Title: PP_1142 DUF2288 domain-containing protein in Pseudomonas putida

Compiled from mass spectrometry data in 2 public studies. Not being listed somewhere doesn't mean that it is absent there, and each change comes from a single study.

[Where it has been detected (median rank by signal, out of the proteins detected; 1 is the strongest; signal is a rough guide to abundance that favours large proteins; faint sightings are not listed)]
cultured cells	no. 1400 of 2000 (1 study)

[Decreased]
CRISPRi PP_0368+PP_0751+PP_0812+PP_0815 vs control strain [Pseudomonas putida KT2440 CRISPRi strains engineered for isoprenol production]: 4.2-fold (n=3)
CRISPRi PP_0368+PP_0812+PP_0813+PP_0815 vs control strain [Pseudomonas putida KT2440 CRISPRi strains engineered for isoprenol production]: 2-fold (n=3)
CRISPRi PP_0813+PP_0814+PP_0815 vs control strain [Pseudomonas putida KT2440 CRISPRi strains engineered for isoprenol production]: 1.8-fold (n=3)